Cysteine-rich hydrophobic domain-containing protein 1 (CHIC1), Homo sapiens

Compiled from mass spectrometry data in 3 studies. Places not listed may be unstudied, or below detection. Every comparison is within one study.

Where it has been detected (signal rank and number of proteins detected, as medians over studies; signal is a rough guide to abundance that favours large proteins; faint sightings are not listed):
  prefrontal cortex — #5800 of 8500 (1 study)

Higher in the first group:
  MYLIP knockdown vs non-targeting control, in lysosomes isolated by Lyso-IP from human K562 CRISPRi cells (total lysosomal extract): 1.4× (n=3)
  ATP6V1E1 knockdown vs non-targeting control, in lysosomes isolated by Lyso-IP from human K562 CRISPRi cells (total lysosomal extract): 2.9× (n=3)

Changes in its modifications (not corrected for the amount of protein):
  S77 phosphorylation (Q5VXU3): DYRK1A(WT)-SFB overexpression vs parental, in human RPE-1 retinal pigment epithelial cells: 1.8× higher (n=4)
  S77 phosphorylation (Q5VXU3): kinase-dead DYRK1A(K188R)-SFB vs wild-type DYRK1A-SFB overexpression, in human RPE-1 retinal pigment epithelial cells: 1.6× lower (n=4)